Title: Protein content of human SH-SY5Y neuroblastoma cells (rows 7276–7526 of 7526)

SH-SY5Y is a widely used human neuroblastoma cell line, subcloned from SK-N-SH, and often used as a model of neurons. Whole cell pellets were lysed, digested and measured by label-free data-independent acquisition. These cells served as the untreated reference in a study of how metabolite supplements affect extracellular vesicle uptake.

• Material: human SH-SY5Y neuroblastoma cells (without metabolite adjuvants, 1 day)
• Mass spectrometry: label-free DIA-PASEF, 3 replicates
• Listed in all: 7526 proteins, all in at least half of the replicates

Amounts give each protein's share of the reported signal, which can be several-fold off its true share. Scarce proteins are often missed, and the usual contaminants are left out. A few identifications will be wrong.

Protein AF-10 (MLLT10) [P55197]: 3.1 ppm; Coiled-coil domain-containing protein 9B (CCDC9B) [Q6ZUT6]: 3.1 ppm; DNA dC->dU-editing enzyme APOBEC-3F (APOBEC3F) [Q8IUX4]: 3.1 ppm; Protease-associated domain-containing protein 1 (PRADC1) [Q9BSG0]: 3.1 ppm; Rho guanine nucleotide exchange factor TIAM1 (TIAM1) [Q13009]: 3.1 ppm; PHD finger protein 20 (PHF20) [Q9BVI0]: 3.1 ppm; Ninein (NIN) [Q8N4C6]: 3.1 ppm; Mitogen-activated protein kinase kinase kinase 3 (MAP3K3) [Q99759]: 3.1 ppm; Armadillo repeat-containing X-linked protein 4 (ARMCX4) [Q5H9R4]: 3.1 ppm; DNA-binding protein RFXANK (RFXANK) [O14593]: 3.1 ppm; Protocadherin-9 (PCDH9) [Q9HC56]: 3.1 ppm; Centromere protein L (CENPL) [Q8N0S6]: 3.1 ppm; Calsyntenin-1 (CLSTN1) [O94985]: 3.1 ppm, found in 2 of 3; Protein FAM219B (FAM219B) [Q5XKK7]: 3.1 ppm; Hyccin 2 (HYCC2) [Q8IXS8]: 3.1 ppm; AP-5 complex subunit mu-1 (AP5M1) [Q9H0R1]: 3.1 ppm; Adhesion G protein-coupled receptor A3 (ADGRA3) [Q8IWK6]: 3.1 ppm; ATP-dependent DNA helicase Q4 (RECQL4) [O94761]: 3.1 ppm; Disks large homolog 3 (DLG3) [Q92796]: 3.1 ppm; Tubulin delta chain (TUBD1) [Q9UJT1]: 3.1 ppm; TSC22 domain family protein 2 (TSC22D2) [O75157]: 3.1 ppm, found in 2 of 3; Mitochondrial enolase superfamily member 1 (ENOSF1) [Q7L5Y1]: 3.1 ppm; TBC1 domain family member 7 (TBC1D7) [Q9P0N9]: 3.1 ppm.
Ras-specific guanine nucleotide-releasing factor RalGPS2 (RALGPS2) [Q86X27]: 3 ppm; SH2 domain-containing adapter protein B (SHB) [Q15464]: 3 ppm; Probable ATP-dependent RNA helicase DDX60-like (DDX60L) [Q5H9U9]: 3 ppm; N-acetylglucosamine-1-phosphodiester alpha-N-acetylglucosaminidase (NAGPA) [Q9UK23]: 3 ppm; GDNF-inducible zinc finger protein 1 (GZF1) [Q9H116]: 3 ppm; Oxysterols receptor LXR-beta (NR1H2) [P55055]: 3 ppm, found in 2 of 3; Ubiquitin carboxyl-terminal hydrolase 38 (USP38) [Q8NB14]: 3 ppm; DDB1- and CUL4-associated factor 12 (DCAF12) [Q5T6F0]: 3 ppm; Ubiquitin carboxyl-terminal hydrolase 12 (USP12) [O75317]: 3 ppm; NADPH-dependent diflavin oxidoreductase 1 (NDOR1) [Q9UHB4]: 3 ppm; Inactive histone-lysine N-methyltransferase 2E (KMT2E) [Q8IZD2]: 3 ppm; E3 ubiquitin-protein ligase RLIM (RLIM) [Q9NVW2]: 3 ppm, found in 2 of 3; AMP deaminase 3 (AMPD3) [Q01432]: 2.9 ppm; Autophagy-related protein 2 homolog A (ATG2A) [Q2TAZ0]: 2.9 ppm; Breast cancer type 2 susceptibility protein (BRCA2) [P51587]: 2.9 ppm; Neuropilin-2 (NRP2) [O60462]: 2.9 ppm; Voltage-dependent L-type calcium channel subunit beta-3 (CACNB3) [P54284]: 2.9 ppm; Armadillo repeat-containing X-linked protein 5 (ARMCX5) [Q6P1M9]: 2.9 ppm; Methionine synthase reductase (MTRR) [Q9UBK8]: 2.9 ppm; Adenylate cyclase type 9 (ADCY9) [O60503]: 2.9 ppm; AKT-interacting protein (AKTIP) [Q9H8T0]: 2.9 ppm; MAP kinase-activated protein kinase 5 (MAPKAPK5) [Q8IW41]: 2.9 ppm, found in 2 of 3; Alpha-aminoadipic semialdehyde synthase, mitochondrial (AASS) [Q9UDR5]: 2.9 ppm.
Hexosaminidase D (HEXD) [Q8WVB3]: 2.9 ppm; X-linked retinitis pigmentosa GTPase regulator (RPGR) [Q92834]: 2.9 ppm; Dystrophin (DMD) [P11532]: 2.8 ppm; DCN1-like protein 4 (DCUN1D4) [Q92564]: 2.8 ppm; RWD domain-containing protein 2B (RWDD2B) [P57060]: 2.8 ppm; Sestrin-2 (SESN2) [P58004]: 2.8 ppm; Disco-interacting protein 2 homolog C (DIP2C) [Q9Y2E4]: 2.8 ppm; N-acetylneuraminate (7)9-O-acetyltransferase (CASD1) [Q96PB1]: 2.8 ppm; 3-hydroxy-3-methylglutaryl-coenzyme A reductase (HMGCR) [P04035]: 2.8 ppm; Plexin-A4 (PLXNA4) [Q9HCM2]: 2.8 ppm; Protein-tyrosine sulfotransferase 2 (TPST2) [O60704]: 2.8 ppm, found in 2 of 3; Intermembrane lipid transfer protein VPS13B (VPS13B) [Q7Z7G8]: 2.8 ppm; HLA class I histocompatibility antigen, B alpha chain (HLA-B) [P01889]: 2.8 ppm, found in 2 of 3; Zinc finger protein 511 (ZNF511) [Q8NB15]: 2.8 ppm; Mitochondrial nicotinamide adenine dinucleotide transporter SLC25A52 (SLC25A52) [Q3SY17]: 2.8 ppm; Protein zer-1 homolog (ZER1) [Q7Z7L7]: 2.8 ppm; Intermembrane lipid transfer protein VPS13D (VPS13D) [Q5THJ4]: 2.7 ppm; Granule associated Rac and RHOG effector protein 1 (GARRE1) [O15063]: 2.7 ppm; F-box only protein 9 (FBXO9) [Q9UK97]: 2.7 ppm; Plasminogen activator inhibitor 1 (SERPINE1) [P05121]: 2.7 ppm, found in 2 of 3; Protein SLX4IP (SLX4IP) [Q5VYV7]: 2.7 ppm; Protein Jumonji (JARID2) [Q92833]: 2.7 ppm; Nuclear receptor subfamily 2 group C member 1 (NR2C1) [P13056]: 2.7 ppm.
LysM and putative peptidoglycan-binding domain-containing protein 3 (LYSMD3) [Q7Z3D4]: 2.7 ppm, found in 2 of 3; Insulinoma-associated protein 2 (INSM2) [Q96T92]: 2.7 ppm; Growth/differentiation factor 15 (GDF15) [Q99988]: 2.7 ppm, found in 2 of 3; FERM domain-containing protein 4A (FRMD4A) [Q9P2Q2]: 2.7 ppm; R3H domain-containing protein 2 (R3HDM2) [Q9Y2K5]: 2.7 ppm; Cyclin-dependent kinase 10 (CDK10) [Q15131]: 2.7 ppm; Leucine-rich repeat protein 1 (LRR1) [Q96L50]: 2.7 ppm; Major facilitator superfamily domain-containing protein 8 (MFSD8) [Q8NHS3]: 2.7 ppm; Gamma-interferon-inducible protein 16 (IFI16) [Q16666]: 2.6 ppm; Centrosome-associated protein ALMS1 (ALMS1) [Q8TCU4]: 2.6 ppm; Zinc finger matrin-type protein 4 (ZMAT4) [Q9H898]: 2.6 ppm; Rhophilin-2 (RHPN2) [Q8IUC4]: 2.6 ppm; Putative ATP-dependent DNA helicase DDX12 (DDX12P) [Q92771]: 2.6 ppm; Caveolae-associated protein 1 (CAVIN1) [Q6NZI2]: 2.6 ppm; Sal-like protein 2 (SALL2) [Q9Y467]: 2.6 ppm; Zinc finger protein 277 (ZNF277) [Q9NRM2]: 2.6 ppm; Centrosomal protein of 120 kDa (CEP120) [Q8N960]: 2.6 ppm; Antigen peptide transporter 2 (TAP2) [Q03519]: 2.6 ppm; Neuronal vesicle trafficking-associated protein 1 (NSG1) [P42857]: 2.6 ppm, found in 2 of 3; Solute carrier family 35 member F2 (SLC35F2) [Q8IXU6]: 2.6 ppm; Zinc finger protein castor homolog 1 (CASZ1) [Q86V15]: 2.6 ppm; Progestin and adipoQ receptor family member 4 (PAQR4) [Q8N4S7]: 2.6 ppm; Zinc finger protein 397 (ZNF397) [Q8NF99]: 2.6 ppm.
KATNB1-like protein 1 (KATNBL1) [Q9H079]: 2.6 ppm; N-acylethanolamine-hydrolyzing acid amidase (NAAA) [Q02083]: 2.6 ppm; Transforming acidic coiled-coil-containing protein 1 (TACC1) [O75410]: 2.5 ppm; Unconventional myosin-IXa (MYO9A) [B2RTY4]: 2.5 ppm; Centriole and centriolar satellite protein OFD1 (OFD1) [O75665]: 2.5 ppm, found in 2 of 3; Magnesium transporter MRS2 homolog, mitochondrial (MRS2) [Q9HD23]: 2.5 ppm; DNA-binding protein inhibitor ID-1 (ID1) [P41134]: 2.5 ppm; Glutamine--fructose-6-phosphate aminotransferase [isomerizing] 2 (GFPT2) [O94808]: 2.5 ppm; Rho GTPase-activating protein SYDE1 (SYDE1) [Q6ZW31]: 2.5 ppm; Factor VII-activating protease (HABP2) [Q14520]: 2.4 ppm, found in 2 of 3; Receptor-type tyrosine-protein phosphatase gamma (PTPRG) [P23470]: 2.4 ppm; Nuclear receptor-binding protein 2 (NRBP2) [Q9NSY0]: 2.4 ppm; Dehydrodolichyl diphosphate synthase complex subunit DHDDS (DHDDS) [Q86SQ9]: 2.4 ppm, found in 2 of 3; Vang-like protein 1 (VANGL1) [Q8TAA9]: 2.4 ppm; Gastrotropin (FABP6) [P51161]: 2.4 ppm, found in 2 of 3; DDB1- and CUL4-associated factor 4 (DCAF4) [Q8WV16]: 2.4 ppm; Protein phosphatase 1 regulatory subunit 37 (PPP1R37) [O75864]: 2.4 ppm; LON peptidase N-terminal domain and RING finger protein 2 (LONRF2) [Q1L5Z9]: 2.3 ppm, found in 2 of 3; Oxidation resistance protein 1 (OXR1) [Q8N573]: 2.3 ppm; Major prion protein (PRNP) [P04156]: 2.3 ppm; Coiled-coil domain-containing protein 82 (CCDC82) [Q8N4S0]: 2.3 ppm; Sorting nexin-29 (SNX29) [Q8TEQ0]: 2.3 ppm, found in 2 of 3; ERO1-like protein beta (ERO1B) [Q86YB8]: 2.3 ppm.
Long-chain fatty acid transport protein 2 (SLC27A2) [O14975]: 2.3 ppm; Tissue-type plasminogen activator (PLAT) [P00750]: 2.3 ppm; Unconventional myosin-Ie (MYO1E) [Q12965]: 2.2 ppm; Zinc finger protein 217 (ZNF217) [O75362]: 2.2 ppm; Sodium-dependent neutral amino acid transporter B(0)AT2 (SLC6A15) [Q9H2J7]: 2.2 ppm, found in 2 of 3; E3 ubiquitin-protein ligase RNF146 (RNF146) [Q9NTX7]: 2.2 ppm; Sperm-associated antigen 1 (SPAG1) [Q07617]: 2.2 ppm; Stomatin-like protein 1 (STOML1) [Q9UBI4]: 2.2 ppm; Fos-related antigen 2 (FOSL2) [P15408]: 2.2 ppm; Protein FAM200C (FAM200C) [Q8IZ13]: 2.2 ppm; Sorting nexin-14 (SNX14) [Q9Y5W7]: 2.2 ppm; Regulator of telomere elongation helicase 1 (RTEL1) [Q9NZ71]: 2.2 ppm; Mitogen-activated protein kinase kinase kinase 11 (MAP3K11) [Q16584]: 2.2 ppm; Inhibitor of growth protein 2 (ING2) [Q9H160]: 2.1 ppm; 72 kDa type IV collagenase (MMP2) [P08253]: 2.1 ppm; Ubiquitin carboxyl-terminal hydrolase 37 (USP37) [Q86T82]: 2.1 ppm; Cdc42 effector protein 1 (CDC42EP1) [Q00587]: 2.1 ppm, found in 2 of 3; DnaJ homolog subfamily B member 5 (DNAJB5) [O75953]: 2.1 ppm; BCL2/adenovirus E1B 19 kDa protein-interacting protein 3 (BNIP3) [Q12983]: 2.1 ppm; Sestrin-3 (SESN3) [P58005]: 2.1 ppm, found in 2 of 3; Iron-responsive element-binding protein 2 (IREB2) [P48200]: 2.1 ppm; Regulator of G-protein signaling 3 (RGS3) [P49796]: 2.1 ppm; Sodium channel and clathrin linker 1 (SCLT1) [Q96NL6]: 2.1 ppm, found in 2 of 3.
Methyl-CpG-binding domain protein 4 (MBD4) [O95243]: 2 ppm; SID1 transmembrane family member 2 (SIDT2) [Q8NBJ9]: 2 ppm; Ceramide-1-phosphate transfer protein (CPTP) [Q5TA50]: 2 ppm, found in 2 of 3; Serine/threonine-protein kinase 17B (STK17B) [O94768]: 2 ppm; Zinc finger CCHC domain-containing protein 7 (ZCCHC7) [Q8N3Z6]: 2 ppm; Shugoshin 1 (SGO1) [Q5FBB7]: 2 ppm, found in 2 of 3; Protein angel homolog 1 (ANGEL1) [Q9UNK9]: 2 ppm; Leucine-rich repeat transmembrane protein FLRT3 (FLRT3) [Q9NZU0]: 2 ppm, found in 2 of 3; Putative rhophilin-2-like protein RHPN2P1 (RHPN2P1) [A8MT19]: 2 ppm; Diacylglycerol kinase iota (DGKI) [O75912]: 2 ppm; Kelch-like protein 20 (KLHL20) [Q9Y2M5]: 2 ppm; E3 ubiquitin-protein ligase HECW2 (HECW2) [Q9P2P5]: 2 ppm, found in 2 of 3; High mobility group nucleosome-binding domain-containing protein 5 (HMGN5) [P82970]: 1.9 ppm; Signal peptide, CUB and EGF-like domain-containing protein 1 (SCUBE1) [Q8IWY4]: 1.9 ppm, found in 2 of 3; PWWP domain-containing protein 2B (PWWP2B) [Q6NUJ5]: 1.9 ppm; F-box/LRR-repeat protein 3 (FBXL3) [Q9UKT7]: 1.9 ppm; ATP-binding cassette sub-family C member 10 (ABCC10) [Q5T3U5]: 1.9 ppm; Zinc finger protein 239 (ZNF239) [Q16600]: 1.9 ppm; Sorting nexin-16 (SNX16) [P57768]: 1.9 ppm; Diacylglycerol kinase zeta (DGKZ) [Q13574]: 1.9 ppm, found in 2 of 3; Sterile alpha motif domain-containing protein 11 (SAMD11) [Q96NU1]: 1.9 ppm; Chromobox protein homolog 6 (CBX6) [O95503]: 1.9 ppm; Sodium- and chloride-dependent taurine transporter (SLC6A6) [P31641]: 1.9 ppm, found in 2 of 3.
Mineralization regulator ANKH (ANKH) [Q9HCJ1]: 1.9 ppm; AP-4 complex accessory subunit Tepsin (TEPSIN) [Q96N21]: 1.9 ppm; Cyclin-D1-binding protein 1 (CCNDBP1) [O95273]: 1.9 ppm, found in 2 of 3; Zinc finger SWIM domain-containing protein 6 (ZSWIM6) [Q9HCJ5]: 1.9 ppm, found in 2 of 3; Glutathione S-transferase Mu 1 (GSTM1) [P09488]: 1.9 ppm; Proline/serine-rich coiled-coil protein 1 (PSRC1) [Q6PGN9]: 1.9 ppm; Protein C3orf33 (C3orf33) [Q6P1S2]: 1.9 ppm; Bifunctional peptidase and arginyl-hydroxylase JMJD5 (KDM8) [Q8N371]: 1.9 ppm, found in 2 of 3; BEN domain-containing protein 5 (BEND5) [Q7L4P6]: 1.8 ppm; Serine/threonine-protein kinase N3 (PKN3) [Q6P5Z2]: 1.8 ppm; Procollagen C-endopeptidase enhancer 2 (PCOLCE2) [Q9UKZ9]: 1.8 ppm, found in 2 of 3; BRD4-interacting chromatin-remodeling complex-associated protein-like (BICRAL) [Q6AI39]: 1.8 ppm; Serine/threonine/tyrosine-interacting protein (STYX) [Q8WUJ0]: 1.8 ppm; Differentially expressed in FDCP 8 homolog (DEF8) [Q6ZN54]: 1.8 ppm, found in 2 of 3; DNA repair protein RAD51 homolog 4 (RAD51D) [O75771]: 1.8 ppm; Bromo adjacent homology domain-containing 1 protein (BAHD1) [Q8TBE0]: 1.7 ppm, found in 2 of 3; Low density lipoprotein receptor adapter protein 1 (LDLRAP1) [Q5SW96]: 1.7 ppm; D-ribitol-5-phosphate cytidylyltransferase (CRPPA) [A4D126]: 1.7 ppm; Ectonucleoside triphosphate diphosphohydrolase 6 (ENTPD6) [O75354]: 1.7 ppm; Protein FAM193B (FAM193B) [Q96PV7]: 1.7 ppm; Interferon gamma receptor 1 (IFNGR1) [P15260]: 1.7 ppm; Carboxyl-terminal PDZ ligand of neuronal nitric oxide synthase protein (NOS1AP) [O75052]: 1.6 ppm, found in 2 of 3; Tigger transposable element-derived protein 1 (TIGD1) [Q96MW7]: 1.6 ppm, found in 2 of 3.
Mastermind-like protein 1 (MAML1) [Q92585]: 1.6 ppm; Xylosyltransferase 1 (XYLT1) [Q86Y38]: 1.6 ppm, found in 2 of 3; Ribosomal protein S6 kinase alpha-6 (RPS6KA6) [Q9UK32]: 1.6 ppm; Protein Hook homolog 1 (HOOK1) [Q9UJC3]: 1.6 ppm; Glycerophosphocholine phosphodiesterase GPCPD1 (GPCPD1) [Q9NPB8]: 1.6 ppm, found in 2 of 3; Pre-mRNA-splicing factor CWC25 homolog (CWC25) [Q9NXE8]: 1.5 ppm, found in 2 of 3; Bone morphogenetic protein receptor type-2 (BMPR2) [Q13873]: 1.5 ppm, found in 2 of 3; Two pore channel protein 1 (TPCN1) [Q9ULQ1]: 1.5 ppm; Tastin (TROAP) [Q12815]: 1.5 ppm; Transcription factor Sp1 (SP1) [P08047]: 1.5 ppm; Rab11 family-interacting protein 5 (RAB11FIP5) [Q9BXF6]: 1.5 ppm; E3 ubiquitin-protein ligase Praja-2 (PJA2) [O43164]: 1.5 ppm; Protein phosphatase Slingshot homolog 1 (SSH1) [Q8WYL5]: 1.5 ppm, found in 2 of 3; Endothelial protein C receptor (PROCR) [Q9UNN8]: 1.5 ppm; Pleckstrin homology-like domain family A member 1 (PHLDA1) [Q8WV24]: 1.5 ppm, found in 2 of 3; Coiled-coil domain-containing protein 138 (CCDC138) [Q96M89]: 1.5 ppm; Zinc finger protein 335 (ZNF335) [Q9H4Z2]: 1.4 ppm, found in 2 of 3; DNA-directed DNA/RNA polymerase mu (POLM) [Q9NP87]: 1.4 ppm, found in 2 of 3; General transcription factor 3C polypeptide 6 (GTF3C6) [Q969F1]: 1.4 ppm, found in 2 of 3; Protein ITPRID2 (ITPRID2) [P28290]: 1.4 ppm, found in 2 of 3; Catechol O-methyltransferase domain-containing protein 1 (COMTD1) [Q86VU5]: 1.4 ppm; Sialidase-3 (NEU3) [Q9UQ49]: 1.4 ppm, found in 2 of 3; Adenylate cyclase type 7 (ADCY7) [P51828]: 1.4 ppm, found in 2 of 3.
Adenylate cyclase type 3 (ADCY3) [O60266]: 1.4 ppm; Protein THEMIS2 (THEMIS2) [Q5TEJ8]: 1.3 ppm; Thrombospondin-4 (THBS4) [P35443]: 1.3 ppm; Phosphomannomutase 1 (PMM1) [Q92871]: 1.3 ppm, found in 2 of 3; Short transient receptor potential channel 4-associated protein (TRPC4AP) [Q8TEL6]: 1.3 ppm, found in 2 of 3; Ligand-dependent corepressor (LCOR) [Q96JN0]: 1.3 ppm; Nuclear receptor coactivator 3 (NCOA3) [Q9Y6Q9]: 1.3 ppm, found in 2 of 3; Protein EFR3 homolog A (EFR3A) [Q14156]: 1.3 ppm, found in 2 of 3; Sorting nexin-13 (SNX13) [Q9Y5W8]: 1.3 ppm; Peroxynitrite isomerase THAP4 (THAP4) [Q8WY91]: 1.2 ppm; Ski oncogene (SKI) [P12755]: 1.2 ppm; Lipoyl synthase, mitochondrial (LIAS) [O43766]: 1.2 ppm, found in 2 of 3; P2X purinoceptor 4 (P2RX4) [Q99571]: 1.2 ppm; Probable E3 ubiquitin-protein ligase DTX2 (DTX2) [Q86UW9]: 1.1 ppm; Nuclear protein AMMECR1 (AMMECR1) [Q9Y4X0]: 1.1 ppm, found in 2 of 3; Equilibrative nucleoside transporter 2 (SLC29A2) [Q14542]: 1.1 ppm; Coiled-coil domain-containing protein 14 (CCDC14) [Q49A88]: 1.1 ppm; Cathepsin L2 (CTSV) [O60911]: 1.1 ppm, found in 2 of 3; snRNA-activating protein complex subunit 1 (SNAPC1) [Q16533]: 1.1 ppm; Ankyrin repeat and SOCS box protein 7 (ASB7) [Q9H672]: 1.1 ppm, found in 2 of 3; TERF1-interacting nuclear factor 2 (TINF2) [Q9BSI4]: 1 ppm, found in 2 of 3; SUMO-specific isopeptidase USPL1 (USPL1) [Q5W0Q7]: 1 ppm, found in 2 of 3; Dynein light chain Tctex-type protein 2B (DYNLT2B) [Q8WW35]: 1 ppm, found in 2 of 3.
Rho GTPase-activating protein 19 (ARHGAP19) [Q14CB8]: 0.99 ppm, found in 2 of 3; Cyclin-T2 (CCNT2) [O60583]: 0.97 ppm; E3 ubiquitin-protein ligase RNF149 (RNF149) [Q8NC42]: 0.97 ppm, found in 2 of 3; AP-5 complex subunit beta-1 (AP5B1) [Q2VPB7]: 0.95 ppm, found in 2 of 3; Solute carrier family 15 member 4 (SLC15A4) [Q8N697]: 0.89 ppm, found in 2 of 3; Glutamate receptor ionotropic, kainate 2 (GRIK2) [Q13002]: 0.87 ppm, found in 2 of 3; Neurobeachin-like protein 1 (NBEAL1) [Q6ZS30]: 0.86 ppm, found in 2 of 3; Leucine-rich repeat-containing protein 58 (LRRC58) [Q96CX6]: 0.83 ppm, found in 2 of 3; Biglycan (BGN) [P21810]: 0.8 ppm, found in 2 of 3; Asparagine synthetase domain-containing protein 1 (ASNSD1) [Q9NWL6]: 0.78 ppm; Malignant fibrous histiocytoma-amplified sequence 1 (MFHAS1) [Q9Y4C4]: 0.7 ppm, found in 2 of 3; Cell division cycle-associated protein 3 (CDCA3) [Q99618]: 0.7 ppm, found in 2 of 3; Protein MTSS 1 (MTSS1) [O43312]: 0.68 ppm, found in 2 of 3; Osteoclast-stimulating factor 1 (OSTF1) [Q92882]: 0.67 ppm, found in 2 of 3; DnaJ homolog subfamily B member 9 (DNAJB9) [Q9UBS3]: 0.67 ppm, found in 2 of 3; Carbohydrate sulfotransferase 12 (CHST12) [Q9NRB3]: 0.67 ppm, found in 2 of 3; Protein phosphatase 1 regulatory subunit 15B (PPP1R15B) [Q5SWA1]: 0.46 ppm, found in 2 of 3; Glutamate receptor 4 (GRIA4) [P48058]: 0.45 ppm, found in 2 of 3; Protein FAM135A (FAM135A) [Q9P2D6]: 0.44 ppm, found in 2 of 3; Myotubularin-related protein 10 (MTMR10) [Q9NXD2]: 0.44 ppm, found in 2 of 3; Endoplasmic reticulum membrane sensor NFE2L1 (NFE2L1) [Q14494]: 0.38 ppm, found in 2 of 3.